lpxA Acyl-[acyl-carrier-protein]--UDP-N-acetylglucosamine O-acyltransferase, Escherichia coli

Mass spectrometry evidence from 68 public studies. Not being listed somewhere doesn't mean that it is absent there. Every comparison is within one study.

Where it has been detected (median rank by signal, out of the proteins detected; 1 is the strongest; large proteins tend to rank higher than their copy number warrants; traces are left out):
* biofilm	#350 of 2100 (2 studies, 190 to 500)
* cultured cells (Escherichia coli with Escherichia virus T7)	#530 of 2700 (1 study)
* cultured cells (Escherichia coli with Escherichia phage hildybeyeler)	#580 of 2400 (1 study)
* adhered cells	#480 of 1000 (1 study)
* cultured cells	#650 of 1700 (59 studies, middle half 490 to 770)
* cultured cells (Escherichia coli with Piromyces finnis)	#690 of 1600 (1 study)

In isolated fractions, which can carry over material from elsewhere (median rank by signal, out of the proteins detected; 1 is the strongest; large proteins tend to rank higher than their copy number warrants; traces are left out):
* cultured cells, soluble high molecular weight fraction	#350 of 1800 (1 study)
* cultured cells, soluble fraction	#440 of 2100 (1 study)
* cultured cells, insoluble fraction	#570 of 2100 (1 study)

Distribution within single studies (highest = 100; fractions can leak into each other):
* fractions of cultured cells: membrane vesicles, gradient fraction 2 100, membrane vesicles, gradient fraction 3 34, membrane vesicles, gradient fraction 11 22, membrane vesicles, gradient fraction 10 21, down to membrane vesicles, gradient fraction 6 11

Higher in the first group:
* Escherichia coli MG1655 cultures grown to mid-log phase | rpoB H526Y mutant vs wild type | 1.6× (n=3)
* OOPS interphase (protein-RNA adducts) from UV-cross-linked Escherichia coli K-12 DH5α cells grown in M9LB medium | early stationary phase vs exponential phase | 1.5× (n=3)
* engineered formatotrophic Escherichia coli K4 strains | evolved K4Me1 vs K4e parental strain | 1.9× (n=3)
* engineered formatotrophic Escherichia coli K4 strains | evolved K4Me2 vs K4e parental strain | 1.7× (n=3)
* engineered E. coli strain MX203 cultures | 0.05 mM IPTG vs no IPTG, phaB plasmid | 1.7× (n=3)

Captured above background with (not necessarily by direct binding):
* soluble lysate of Escherichia coli on Ni-NTA columns | Resc4 pull-down vs column without bait | 6.8× (n=2)